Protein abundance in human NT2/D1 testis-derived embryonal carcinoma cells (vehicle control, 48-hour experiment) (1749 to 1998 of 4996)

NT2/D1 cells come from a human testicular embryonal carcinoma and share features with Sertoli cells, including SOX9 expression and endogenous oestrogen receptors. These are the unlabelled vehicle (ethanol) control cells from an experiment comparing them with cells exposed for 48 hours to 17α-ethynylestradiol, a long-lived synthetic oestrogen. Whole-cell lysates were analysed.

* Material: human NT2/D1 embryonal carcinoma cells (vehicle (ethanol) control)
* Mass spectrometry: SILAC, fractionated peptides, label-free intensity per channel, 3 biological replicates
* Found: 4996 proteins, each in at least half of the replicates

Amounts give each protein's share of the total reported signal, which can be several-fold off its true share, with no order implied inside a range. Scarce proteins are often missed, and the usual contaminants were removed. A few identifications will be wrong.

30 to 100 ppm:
AAMP; ACBD3; AFDN; AFG3L2; AGRN; AIP; ANAPC1; ANKRD35; ANXA11; AP1M1; ARGLU1; ARMC6; ARRB2; ATL2; ATL3; ATP6V1E1; ATP6V1H; ATPAF1.
BIRC6; BOD1L1; BUD31; BYSL; CAPG; CCDC117/IL5/SLC4A8; CCL8; CD276; CDC20; CDH1; CDK11B/CDK11A; CDK6; CERT1; CGN; CHAMP1; CHD7; CIAO1; CIP2A.
CLPB; CLSPN; CLUH; CNOT9; COMT; CRISPLD1/GABRG2; CRTAP; CSTF3; CTNNBL1; CYP51A1; DAG1; DDI2; DDX39A; DDX52; DKC1; DNAJB6; DNAJC17; DNAJC3.
DNPEP; DNTTIP2; DPM1; DTD1; DUSP23; DYNLRB1; EEF1A2; EIF2B1; EIF2B3; EIF2B4; ELP2; ENY2; EPS15L1; EXOC4; EXOSC8; FADD; FAM3C; FBXO22.
FKBP10; FLOT2; FXR2; GALNT2; GAPVD1; GNS; GOLM1; GOLPH3; GPKOW; GPX7; GSTM1; GTDC1; GTF2E1; H1-2; HDHD5; HPRT1; HSPA2; HTATSF1.
HTR4; HTT; IGFBP2; IGSF8; IK; ILVBL; INTS10; ITM2C; ITPA; ITSN1; KDM4B; KIF20A; KIFC1; KMT2A; KNOP1; KYAT3; LAX1/LIME1/ODAM; LRRFIP1.
LSM12; LSM6; MAD1L1; MAN2B1; MAP7D1; MAPK14; MDC1; MEX3D; MGST3; MIS18A; MMS19; MOB1A/MOB1B; MTX1; MTX2; MXD1/CITED1; MYEF2; NDC1; NDUFA13.
NDUFA5; NDUFB10; NIPSNAP2; NLE1; NMD3; NME1; NPM3; NPTN; NSUN5; NT5C2; NUCB1; NUP153; NUP188; NUP54; ORC3; OSBPL11; P3H3; PAIP1.
PAPOLA; PCM1; PCYOX1; PGRMC2; PHF6; PITPNA; PKP2; PLEKHA1/RTN2; POLE3; POLR1G; POLR2I; PORCN/FCRL2; PPIG; PPIH; PPIL1; PPM1B; PPME1; PPP2R5D.
PPP2R5E; PRCP; PRKAR2A; PRP4K; PRPF31; PSMD9; PSME4; PTGR1; PTPN1; PTRHD1; QTRT2; RAB13; RAB1B; RAD21; RBBP5; RBM15; RBM17; RBM26.
RBPMS2; RFC5; RIC8A; RIDA; RIMKLA; RNF114; RNF2; RNF213; RNF40; RRP1; RTKN; SAP18; SCARF1/TCTN1; SCD; SELENBP1; SERPINB6; SETDB1; SLC25A11.
SLC25A22; SLC39A14; SLC7A5; SMCHD1; SNX3; SPAG7; SPARC; SPC24; SPCS2; SRPK1; STAG2; STIL/NLRC3/LBX1; STRN; SYF2; TADA2B; TAF15; TCF7L2/SOX10; TELO2.
THOC6; THUMPD3; TIMM50; TIMM8A; TM9SF4; TMA16; TMA7; TMEM33; TMEM41B; TMX1; TOE1; TRAPPC3; TSC2; UACA; UBE2S; UBE2T; UBE3A; UNC45A.
UTP14A; VAV3; VPS29; VRK1; VRK2; WDR18; WDR26; WDR74; XPNPEP1; ZC3H18; ZC3H4; ZCCHC8; ZMYM2; ZNF79; ZPR1; ZSCAN29/SPPL3/RNF13.